Mus musculus KN motif and ankyrin repeat domain-containing protein 2 (Kank2)

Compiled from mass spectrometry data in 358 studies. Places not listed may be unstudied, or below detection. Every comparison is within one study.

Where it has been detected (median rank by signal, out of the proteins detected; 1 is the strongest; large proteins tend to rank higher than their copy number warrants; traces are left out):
* intestinal smooth muscle: #180 of 960 (1 study)
* glomeruli: #790 of 9700 (1 study)
* mesangial cells: #480 of 3500 (1 study)
* large intestine: #740 of 7300 (1 study)
* skin fibroblasts: #680 of 5400 (1 study)
* liver sinusoidal endothelial cells: #760 of 6500 (1 study)
* small mesenteric artery: #320 of 1100 (1 study)
* thoracic aorta: #640 of 4400 (2 studies, 460 to 820)
* ovary: #840 of 6900 (2 studies, 830 to 840)
* nucleus pulposus: #700 of 4300 (1 study)
* pericytes: #770 of 5000 (1 study)
* C2C12 cells: #870 of 6100 (2 studies, 790 to 960)
* lung: #850 of 5400 (20 studies, middle half 520 to 1200)
* aortic root: #580 of 2400 (1 study)
* heart left ventricle: #820 of 4600 (4 studies, 580 to 1500)
* stomach: #1100 of 7700 (3 studies, 640 to 1100)
* lung fibroblasts: #1000 of 7100 (1 study)
* colon (Mus musculus with Citrobacter rodentium): #840 of 4700 (1 study)
* hepatoma cells: #1100 of 8600 (1 study)
* muscle stem cells: #950 of 5900 (2 studies, 740 to 1200)
* aortic arch: #560 of 1900 (2 studies, 260 to 850)
* circle of Willis: #800 of 4000 (1 study)
* aorta: #770 of 3600 (5 studies, 540 to 1100)
* cecum: #840 of 4200 (1 study)
* liver endothelial cells: #850 of 4100 (1 study)
* middle cerebral artery: #440 of 1100 (1 study)
* cecal submucosal edema: #610 of 2100 (1 study)
* gonadal adipose tissue: #1100 of 6400 (1 study)
* podocytes: #1100 of 5500 (2 studies, 740 to 1400)
* cerebral microvessels: #690 of 2300 (1 study)
* cortical thymic epithelial cells: #780 of 2900 (1 study)
* kidney glomerulus: #1400 of 8800 (1 study)
* CLU177 cells: #930 of 4100 (1 study)
* fetal liver HSPCs: #910 of 3800 (1 study)
* distal colon: #1200 of 6000 (1 study)
* tenocytes: #1200 of 6200 (1 study)
* superior mesenteric artery: #790 of 2400 (1 study)
* TtT/GF cells: #750 of 2000 (1 study)
* B16-F10 cells: #1500 of 7400 (1 study)
* cardiomyocytes: #1100 of 3900 (2 studies, 960 to 1200)
* ileum: #1300 of 6100 (1 study)
* proximal colon: #1400 of 5900 (1 study)
* alveolar type 2 cells: #1100 of 3700 (1 study)
* glomerular endothelial cells: #1200 of 4000 (1 study)
* small intestine: #1400 of 6000 (2 studies, 900 to 2000)
* fibroblasts: #1500 of 6400 (2 studies, 620 to 2300)
* cortical astrocytes: #1500 of 6500 (1 study)
* colon: #1100 of 3300 (12 studies, middle half 760 to 1300)
* sciatic nerve: #1500 of 6400 (5 studies, 640 to 2000)
* right atrium: #1400 of 5500 (2 studies)
* epididymal white adipose tissue: #1400 of 5500 (4 studies, 1200 to 2300)
* MH22a cells: #1500 of 6300 (1 study)
* muscle: #1100 of 3500 (1 study)
* left atrium: #1400 of 5300 (2 studies)
* adipose tissue: #1600 of 6500 (1 study)
* pluripotent stem cells: #1700 of 7000 (1 study)
* lymph node fibroblastic reticular cells: #1000 of 2800 (1 study)
* subcutaneous adipose tissue: #1600 of 6200 (2 studies, 1200 to 2000)
* type II pneumocytes: #800 of 1600 (1 study)
* peritoneal macrophages: #1700 of 6800 (1 study)
* spleen: #1800 of 7500 (9 studies, middle half 1300 to 3200)
* C2C12 myotubes: #1200 of 3700 (4 studies, 1000 to 1800)
* left ventricle: #1500 of 4800 (5 studies, 1100 to 1700)
* right ventricle: #1500 of 4900 (3 studies, 1400 to 1700)
* cardiac outflow tract: #1700 of 6200 (1 study)
* visceral adipose tissue: #1700 of 6300 (2 studies, 1100 to 2300)
* glomerulus: #1400 of 4200 (5 studies, 540 to 1700)
* subcutaneous white adipose tissue: #1700 of 6100 (3 studies, 1200 to 2200)
* diaphragm: #1700 of 6100 (1 study)
* embryonic fibroblasts: #1700 of 6400 (23 studies, middle half 1300 to 2000)
* forebrain: #1900 of 7600 (1 study)
* tendon: #1200 of 3000 (2 studies, 1100 to 1300)
* NIH-3T3 cells: #1600 of 5300 (6 studies, 1200 to 3100)
* embryo head: #2000 of 7400 (1 study)
* paw skin: #2000 of 6900 (2 studies, 1600 to 2400)
* muscle satellite cells: #1200 of 2700 (1 study)
* intestine: #2100 of 7600 (3 studies, 1500 to 2400)
* calvarial osteoblasts: #1700 of 4800 (1 study)
* granulosa cells: #1400 of 3200 (1 study)
* heart: #1700 of 4200 (23 studies, middle half 1200 to 2000)
* gonadal white adipocytes: #2200 of 7600 (1 study)
* Y1 cells: #1500 of 3400 (1 study)
* primary myoblasts: #1900 of 5000 (2 studies, 1800 to 1900)
* dorsal root ganglion: #2300 of 7900 (3 studies, 1800 to 2700)
* E0771 cells: #2000 of 6000 (1 study)
* 3T3-L1 adipocytes: #1500 of 3000 (1 study)
* pulmonary artery smooth muscle cells: #1300 of 2200 (1 study)
* Pfa1 embryonic fibroblasts: #1200 of 1900 (1 study)
* lung tumor: #1900 of 5000 (2 studies, 1000 to 2900)
* abscess interface (Mus musculus with Staphylococcus aureus): #1300 of 2200 (1 study)
* kidney cortex: #1200 of 1800 (1 study)
* cerebrospinal fluid: #1600 of 2800 (1 study)
* iKras PDAC cells: #2100 of 5100 (1 study)
* skin: #2200 of 5500 (2 studies, 1500 to 3000)
* back skin: #1800 of 3600 (1 study)
* hepatocytes: #2500 of 6600 (3 studies, 1800 to 2600)
* IMG microglial cells: #2800 of 8300 (1 study)
* MEF cells: #2200 of 5100 (1 study)
* forepaw: #1900 of 3500 (1 study)
* brain endothelial cells: #2100 of 4300 (5 studies, 790 to 2600)
* intestinal crypts: #2000 of 3800 (2 studies, 1600 to 2300)
* small cell lung cancer cells: #2400 of 5700 (1 study)
* LLC cells: #2400 of 5500 (1 study)
* pancreas: #2900 of 7900 (1 study)
* kidney: #2500 of 5900 (17 studies, middle half 2400 to 3000)
* Hepa 1-6 cells: #3000 of 7800 (1 study)
* brown adipose tissue: #2300 of 4700 (8 studies, middle half 1900 to 2400)
* spermatogonia: #2900 of 7300 (1 study)
* sublingual gland: #2100 of 3900 (1 study)
* muscle-tendon junction: #2000 of 3400 (1 study)
* peritoneal exudate cells: #2400 of 4700 (1 study)
* skeletal muscle: #2100 of 3700 (6 studies, 580 to 2800)
* ML-1 cells: #3000 of 7000 (1 study)
* liver: #2600 of 5400 (61 studies, middle half 2100 to 3000)
* bEnd.3 cells: #2600 of 5300 (2 studies, 2100 to 3100)
* posterior presomitic mesoderm: #3100 of 7400 (1 study)
* GT1-7 cells: #2200 of 3700 (1 study)
* peritoneal mast cells: #2500 of 4700 (1 study)
* embryonic stem cells: #2700 of 5300 (19 studies, middle half 2200 to 3000)
* submandibular gland: #2300 of 3900 (1 study)
* soleus muscle: #2600 of 4900 (4 studies, 1300 to 3200)
* anterior presomitic mesoderm: #3300 of 7500 (1 study)
* pancreatic epithelial cells: #2800 of 5400 (1 study)
* testis: #3400 of 7800 (4 studies, 2400 to 4700)
* jejunum: #2900 of 5400 (3 studies, 1400 to 3000)
* lung neutrophils: #2500 of 3800 (1 study)
* somites: #3500 of 7500 (1 study)
* brain: #3600 of 7100 (8 studies, middle half 2600 to 4100)
* mammary xenograft tumor (Homo sapiens with Mus musculus): #3900 of 8100 (1 study)
* colon epithelial cells: #3900 of 7700 (1 study)
* mIMCD-3 cells: #3200 of 5100 (2 studies, 3000 to 3300)
* striatum: #4200 of 8800 (1 study)
* B16 cells: #3400 of 5600 (1 study)
* bone marrow-derived macrophages: #3700 of 6500 (3 studies, 2900 to 4200)
* N9 microglia: #3700 of 6300 (1 study)
* pancreatic cancer cells: #4000 of 7100 (1 study)
* astrocytes: #4000 of 6800 (2 studies, 3800 to 4200)
* CGR8 cells: #3800 of 6000 (1 study)
* bone marrow: #4300 of 7600 (2 studies, 3700 to 4900)
* AML12 cells: #3800 of 5800 (2 studies, 2800 to 4800)
* kidney tubules: #3700 of 5600 (1 study)
* pancreatic islets: #3700 of 5500 (1 study)
* hippocampal neurons: #4400 of 7300 (2 studies, 4300 to 4500)
* cerebral cortex: #4300 of 6800 (3 studies, 3400 to 4400)
* NSC-34 cells: #4200 of 6300 (1 study)
* head: #4000 of 5800 (1 study)
* cultured microglia: #4900 of 7000 (1 study)
* thymus: #5200 of 8000 (1 study)
* retina: #5400 of 7700 (1 study)

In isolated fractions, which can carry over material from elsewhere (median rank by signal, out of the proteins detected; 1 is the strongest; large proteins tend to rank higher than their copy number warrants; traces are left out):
* prostate dorsolateral lobe, extracellular matrix: #190 of 1200 (1 study)
* heart, decellularized extracellular matrix: #530 of 2600 (1 study)
* C2C12 cells, cytoplasm: #990 of 6900 (1 study)
* urinary bladder, integral membranes: #540 of 1800 (1 study)
* primary myoblasts, cytoplasm: #810 of 3800 (1 study)
* lung, nuclear extract: #1200 of 7400 (1 study)
* early differentiated embryonic stem cells, chromatin: #890 of 4200 (1 study)
* pluripotent stem cells, chromatin: #1200 of 5600 (1 study)
* stem cells, chromatin: #1100 of 4600 (1 study)
* brain microvessels, microvascular fragments: #1600 of 9100 (1 study)
* C2C12 cells, nucleus: #1300 of 5800 (1 study)
* heart, membranes: #1200 of 4900 (1 study)
* embryonic stem cells, nucleus: #1900 of 6700 (1 study)

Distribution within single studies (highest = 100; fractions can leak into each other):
* mesangial cells 100, podocytes 47, glomerular endothelial cells 29
* kidney 100, liver 93, brain 35
* intestinal smooth muscle 100, intestinal villus 9, intestinal crypt (Paneth cell-enriched) 7
* stomach 100, lung 95, large intestine 86, gonadal adipose tissue 58, down to bone marrow 11
* sciatic nerve 100, paw skin 71, dorsal root ganglion 47, dorsal spinal cord 8

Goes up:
* secreted proteins in concentrated culture supernatant of mouse 9091 pancreatic cancer cells | trametinib plus nintedanib (7 days) vs untreated | 1.7x (n=3)
* brain of C57BL/6J mice | 4 weeks vs 1 week of age | 1.6x (n=9)
* activated CD8+ T cells isolated from spleen and lymph nodes of mice | D-alpha-hydroxybutyrate vs control | quantified only in DAHB (n=3)
* EpCAM+ colonic epithelial cells sorted from distal colon of C57BL/6 mice | CRM12 C. rodentium-attached cells (6 dpi) vs uninfected | 1.4x (n=3)
* immortalized mouse embryonic fibroblasts | Clpp knockout plus Lonp1 knockdown vs control | 1.8x (n=3)
* kidney of adult mice | unilateral ureteral obstruction vs sham operation | quantified only in UUO (n=5)
* liver of mice | advanced NASH (fibrotic) vs normal | 1.8x (n=8)
* pancreatic islets of female mice | beta-cell Vps41 knockout vs floxed control | 2.6x (n=3)
* testis of six-week-old male C57 mice | NHWD870 (4 mg/kg, 3 weeks) vs untreated | 1.4x (n=3)

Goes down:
* aorta arch of adult male Ldlr-/- mice | high-fat diet vs normal chow diet | 1.7x (n=5)
* aorta segments of adult male Apoe-/- mice | angiotensin II infusion vs saline | 2.7x (n=48)
* aorta of Ldlr-deficient mice | high-fat diet vs regular chow diet, 6 months | 1.9x (n=4)
* whole aorta of Srf-floxed mice treated with tamoxifen | smooth muscle Srf knockout vs Cre-negative control | 1.5x (n=6)
* brown adipose tissue of mice | 12 weeks high-fat diet vs chow diet, in wild type | 1.4x (n=4)
* decellularized extracellular matrix of colon from mice | DSS colitis day 10 vs healthy | 1.8x (n=5)
* decellularized extracellular matrix of colon from mice | DSS colitis day 38 vs healthy | 1.8x (n=5)
* mouse embryonic fibroblasts and early iPSC colonies during reprogramming with Yamanaka factors | day 3 vs day 0 of reprogramming, wild-type | 2.3x (n=3)
* mouse embryonic fibroblasts and early iPSC colonies during reprogramming with Yamanaka factors | day 3 vs day 0 of reprogramming, CYLD-deficient | 2.1x (n=3)
* mouse embryonic stem cells (E14TG2a) differentiated towards epiblast-like cells | 6 h of epiblast-like cell induction vs untreated | 1.7x (n=4)
* mouse embryonic stem cells (E14TG2a) differentiated towards epiblast-like cells | 48 h of epiblast-like cell induction vs untreated | 2.8x (n=4)
* mouse embryonic stem cells (E14TG2a) differentiated towards epiblast-like cells | 72 h of epiblast-like cell induction vs untreated | 3.5x (n=4)
* mouse E14Tg2a embryonic stem cells | epiblast-like stem cells (72 h) vs 2iL ground state | 2.2x (n=3)
* mouse E14Tg2a embryonic stem cells | 2iL to serum/LIF for 1 day vs 2iL | quantified only in 2iL ground state (n=3)
* mouse E14Tg2a embryonic stem cells | 2iL to serum/LIF for 3 days vs 2iL | 3x (n=3)
* mouse E14Tg2a embryonic stem cells | 2iL to serum/LIF for 7 days vs 2iL | 2.1x (n=3)
* epiblast-like cells differentiated for 48 h from mouse J1 embryonic stem cells vs naive mouse J1 embryonic stem cells cultured in 2i/LIF | epiblast-like cells (48 h differentiation) vs naive embryonic stem cells, both wild type | 3.2x (n=3)
* mouse embryonic stem cell-derived gastruloids | 48 h vs 0 h | 2.3x (n=3)
* mouse embryonic stem cell-derived gastruloids | 72 h vs 0 h | 2.7x (n=3)
* mouse embryonic stem cell-derived gastruloids | 96 h vs 0 h | 2.2x (n=3)
* mouse embryonic stem cell-derived gastruloids | 120 h vs 0 h | 2x (n=3)
* medium conditioned for 24 h by gonadal white adipose tissue adipocytes from high-fat-diet-fed mice | medium from Atg7 knockout adipocytes vs medium from wild type adipocytes, both on high-fat diet | 1.7x (n=4)
* heart of young mice | cardiac-specific Cox10 knockout vs wild type | 1.3x (n=5)
* immortalized adult-derived mouse microglial (IMG) cells | LPS (24 h) vs untreated, in wild type cells | 2x (n=3)
* immortalized adult-derived mouse microglial (IMG) cells | LPS (24 h) vs untreated, in Kdm5b knockout cells | 1.7x (n=3)
* intestinal epithelial cells isolated from the colon of mice | wild-type Citrobacter rodentium infection vs uninfected | 1.4x (n=2)
* kidney of C57BL/6J mice | 4 weeks vs 1 week of age | 1.6x (n=10)
* lung tissue of mice | bleomycin vs saline, in Vcan heterozygous mice | 1.8x (n=3)
* mouse macrophages in culture | Neisseria OMVs (50 µg/mL, 24 h) vs PBS | 2.3x (n=3)
* oocyte-like cells (mini-oocytes) induced in culture from mouse embryonic stem cells vs fully grown oocytes collected from ovaries of mice | 4F mini-oocytes (day 21) vs in vivo fully grown oocytes | 1.7x (n=3)

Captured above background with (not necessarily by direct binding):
* anti-FLAG pull-downs from Eif4a2-knockout mouse embryonic stem cells | FLAG-Eif4a2 PTC pull-down vs empty FLAG vector | 26x (n=3)
* anti-NCAPH2 antibody (Bethyl A302-276A) pull-downs from mouse E14 embryonic stem cells | anti-NCAPH2 antibody pull-down vs rabbit IgG control | 170x (n=4)
* streptavidin pull-downs from mouse embryonic stem cells expressing a p300 proximity-labelling fusion | biotin-labelled p300 proximity pull-down vs no-biotin control | 2.1x (n=6)
* streptavidin pull-downs of biotinylated proteins from mouse im-PSC-C2 pancreatic fibroblasts | BirA*-FAK proximity labelling vs BirA* control | 13x (n=3)
* streptavidin pull-downs of biotinylated proteins from mouse im-PSC-C2 pancreatic fibroblasts | BirA*-GIT1 proximity labelling vs BirA* alone | 9.7x (n=3)
* streptavidin pull-downs of biotinylated proteins from mouse im-PSC-C2 pancreatic fibroblasts | BirA*-ILK proximity labelling vs BirA* control | 9x (n=3)
* streptavidin pull-downs of biotinylated proteins from mouse im-PSC-C2 pancreatic fibroblasts | BirA*-LPP proximity labelling vs BirA* alone | 89x (n=3); this study has 9 more such comparisons

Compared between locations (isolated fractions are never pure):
* extracellular vesicles from mouse 4T1 breast cancer cells | MoVes vs small EVs | 2x lower (n=3)
* Mus musculus | brain capillary fraction vs whole brain lysate | quantified only in brain capillaries (n=4)
* Mus musculus | isolated brain endothelial cells vs full brain tissue | 69x higher (n=4)
* Mus musculus | dorsal spinal cord vs dorsal root ganglia | 5.4x lower (n=6)
* laser-capture microdissected regions of mouse small intestine | crypt region (Paneth cell-enriched) vs smooth muscle | 14x lower (n=3)
* Mus musculus | kidney vs brain | 2.8x higher (n=2)
* Mus musculus | kidney vs brain | 1.4x higher (n=2)
* Mus musculus nuclear extract | kidney vs liver, ZT4 | 1.7x lower (n=3)
* Mus musculus | liver vs brain | 2.6x higher (n=2)
* Mus musculus | liver vs brain | 1.5x higher (n=2)
* Mus musculus nuclear extract | lung vs liver, ZT7 | 3.3x higher (n=3)
* Mus musculus nuclear extract | lung vs liver, ZT10 | 4.9x higher (n=3)
* Mus musculus | mesangial cells vs endothelial cells | 3.1x higher (n=5)
* Mus musculus | epithelial cell-enriched fraction vs whole jejunum tissue | 4.4x lower (n=9)
* soleus muscle of mice, dissected into parts | tendon vs central muscle | 4.3x higher (n=4)
* soleus muscle of mice, dissected into parts | tendon vs muscle-tendon junction | 2.6x higher (n=4)

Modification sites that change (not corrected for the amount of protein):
* S174 phosphorylation (Q8BX02): mouse 3T3-L1 adipocytes differentiated in culture | insulin (100 nM, 10 min) vs no insulin, in control cells | 2.3x lower (n=6)
* S174 phosphorylation (Q8BX02): mouse 3T3-L1 adipocytes differentiated in culture | insulin (100 nM, 10 min) vs no insulin, in MPQ-treated cells | 2.6x lower (n=4)
* S174 phosphorylation (Q8BX02): mouse 3T3-L1 adipocytes differentiated in culture | dexamethasone vs untreated, both unstimulated | 2.1x lower (n=4)
* S174 phosphorylation (Q8BX02): mouse 3T3-L1 adipocytes differentiated in culture | TNF vs untreated, both unstimulated | 3.2x lower (n=4)
* S19 phosphorylation (Q8BX02): 3T3-L1 adipocytes differentiated in culture from fibroblasts | insulin stimulation vs no insulin, both untreated | 2.2x lower (n=4)
* S19 phosphorylation (Q8BX02): mouse embryonic stem cells (E14TG2a) differentiated towards epiblast-like cells | 72 h of epiblast-like cell induction vs untreated | 3.1x lower (n=4)
* S248 phosphorylation (Q8BX02): mouse embryonic stem cells grown in SILAC medium | etoposide (0.5 µM, 4 h) vs untreated | 2.1x higher (n=2)
* S358 phosphorylation (Q8BX02): left ventricle tissue of adult mice | enalapril and metoprolol vs saline, in sham-operated mice | 3.3x lower (n=6)
* S372 phosphorylation (Q8BX02): ULK1/ULK2 double knockout mouse embryonic fibroblasts | human ULK1 re-expression vs vector control, both starved in HBSS | 16x higher (n=5)
* S532 phosphorylation (Q8BX02): mouse 3T3-L1 adipocytes differentiated in culture | dexamethasone vs untreated, both insulin-stimulated | 2.4x lower (n=4)
* S532 phosphorylation (Q8BX02): ULK1/ULK2 double knockout mouse embryonic fibroblasts | HBSS starvation (1 h) vs fed DMEM, in ULK1-re-expressing cells | 1.7x lower (n=5)
* S83 phosphorylation (Q8BX02): mouse embryonic stem cells grown in SILAC medium | etoposide (0.5 µM, 4 h) vs untreated | 1.7x higher (n=2)
* T14 phosphorylation (Q8BX02): 3T3-L1 adipocytes differentiated in culture from fibroblasts | insulin stimulation vs no insulin, both untreated | 2.2x lower (n=4)
* T14 phosphorylation (Q8BX02): mouse 3T3-L1 adipocytes differentiated in culture | LY2090314 (100 nM, 20 min) vs DMSO | 18x lower (n=4)
* T14 phosphorylation (Q8BX02): mouse embryonic stem cells (E14TG2a) differentiated towards epiblast-like cells | 30 min of epiblast-like cell induction vs untreated | 3x lower (n=4)
* T14 phosphorylation (Q8BX02): mouse embryonic stem cells (E14TG2a) differentiated towards epiblast-like cells | 72 h of epiblast-like cell induction vs untreated | 2.6x lower (n=4)
* T14 and/or S19 phosphorylation (Q8BX02): mouse 3T3-L1 adipocytes differentiated in culture | insulin (100 nM, 10 min) vs no insulin, in control cells | 3.5x lower (n=6)
* T14 and/or S19 phosphorylation (Q8BX02): mouse 3T3-L1 adipocytes differentiated in culture | insulin (100 nM, 10 min) vs no insulin, in dexamethasone-treated cells | 1.6x lower (n=4)
* T14 and/or S19 phosphorylation (Q8BX02): mouse 3T3-L1 adipocytes differentiated in culture | insulin (100 nM, 10 min) vs no insulin, in TNF-treated cells | 2.8x lower (n=4)
* T14 and/or S19 phosphorylation (Q8BX02): mouse 3T3-L1 adipocytes differentiated in culture | insulin (100 nM, 10 min) vs no insulin, in MPQ-treated cells | 2.8x lower (n=4); this study has 2 more such comparisons
* T178 phosphorylation (Q8BX02): 3T3-L1 adipocytes differentiated in culture from fibroblasts | insulin stimulation vs no insulin, both untreated | 2.1x lower (n=4)
* T178 phosphorylation (Q8BX02): mouse 3T3-L1 adipocytes differentiated in culture | insulin (100 nM, 10 min) vs no insulin, in control cells | 2.3x lower (n=6)
* T178 phosphorylation (Q8BX02): mouse 3T3-L1 adipocytes differentiated in culture | insulin (100 nM, 10 min) vs no insulin, in MPQ-treated cells | 2.4x lower (n=4)
* T178 phosphorylation (Q8BX02): mouse 3T3-L1 adipocytes differentiated in culture | dexamethasone vs untreated, both unstimulated | 2.4x lower (n=4)
* T178 phosphorylation (Q8BX02): mouse 3T3-L1 adipocytes differentiated in culture | TNF vs untreated, both unstimulated | 2.8x lower (n=4)
* T371 phosphorylation (Q8BX02): ULK1/ULK2 double knockout mouse embryonic fibroblasts | human ULK1 re-expression vs vector control, both starved in HBSS | 23x higher (n=5)